# ACBD7 Acyl-CoA-binding domain-containing protein 7 in Bos taurus

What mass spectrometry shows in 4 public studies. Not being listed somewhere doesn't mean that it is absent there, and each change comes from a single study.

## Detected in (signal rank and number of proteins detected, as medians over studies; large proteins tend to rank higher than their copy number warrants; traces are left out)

cerebral cortex: #300 of 1200 (1 study)
vitreous humor: #480 of 1200 (1 study)
submandibular gland: #1400 of 3100 (1 study)
arcuate nucleus: #1700 of 4300 (1 study)